**Saccharomyces cerevisiae RLF2 – Chromatin assembly factor 1 subunit A**

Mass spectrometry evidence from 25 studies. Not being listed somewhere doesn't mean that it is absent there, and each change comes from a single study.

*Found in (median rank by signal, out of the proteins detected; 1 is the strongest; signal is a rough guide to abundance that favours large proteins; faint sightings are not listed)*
  cultured cells  #2000 of 3700 (19 studies, middle half 1800 to 2300)

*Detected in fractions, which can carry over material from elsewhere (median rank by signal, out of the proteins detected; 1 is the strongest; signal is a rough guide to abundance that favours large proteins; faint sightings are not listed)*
  cultured cells, chromatin  #610 of 4300 (2 studies, 330 to 890)
  cultured cells, 78,000 g pellet  #510 of 2800 (1 study)
  cultured cells, 24,000 g pellet  #570 of 3400 (1 study)
  cultured cells, 12,000 g pellet  #710 of 3600 (1 study)
  cultured cells, 6,000 g pellet  #950 of 4000 (1 study)
  cultured cells, 3,000 g pellet  #1200 of 3900 (1 study)

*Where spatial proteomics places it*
  nucleus  yeast cells

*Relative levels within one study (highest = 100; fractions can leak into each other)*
  fractions of cultured cells: 24,000 g pellet 100, 78,000 g pellet 93, 12,000 g pellet 87, 6,000 g pellet 75, down to cytosol 38

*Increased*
  Saccharomyces cerevisiae chemostat cultures at dilution rate 0.2 per hour; nitrogen limitation (C/N 50) vs carbon limitation: 1.7x (n=2)
  Saccharomyces cerevisiae chemostat cultures at dilution rate 0.2 per hour; nitrogen limitation (C/N 115) vs carbon limitation: 2x (n=2)

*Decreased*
  wild-type Saccharomyces cerevisiae cells grown in SCD medium; tunicamycin (4 h) vs untreated: 2x (n=4)
  chromatin fraction of alpha-factor G1-arrested Saccharomyces cerevisiae cells; Zeocin vs untreated, in wild-type cells: 1.6x (n=3)
  Saccharomyces cerevisiae BY4741 cells; 2 h glycerol at 37°C vs glucose, wild type: 1.6x (n=4)
  whole-cell homogenate of Saccharomyces cerevisiae (strain SSY122) cells grown in SCD medium; 8 mM DTT (2 h) vs untreated: 1.9x (n=3)
  whole-cell homogenate of Saccharomyces cerevisiae (strain SSY122) cells grown in SCD medium; 2 ug/ml tunicamycin (3 h) vs untreated: 1.7x (n=3)

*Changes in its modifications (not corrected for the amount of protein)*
  S123 phosphorylation (Q12495): Saccharomyces cerevisiae wild-type cells grown in synthetic dextrose complete medium; nitrogen starvation vs exponential growth, wild type: 1.8x higher (n=6)
  S133 phosphorylation (Q12495): Saccharomyces cerevisiae wild-type cells grown in synthetic dextrose complete medium; nitrogen starvation vs exponential growth, wild type: 3.6x higher (n=6)
  S94 phosphorylation (Q12495): Saccharomyces cerevisiae BY4741 cells; starvation vs exponential growth: quantified only in Exponential (n=2)
  T77 phosphorylation (Q12495): Saccharomyces cerevisiae BY4741 cells; starvation vs exponential growth: quantified only in Exponential (n=2)
  T78 phosphorylation (Q12495): Saccharomyces cerevisiae BY4741 cells; starvation vs exponential growth: quantified only in Exponential (n=2)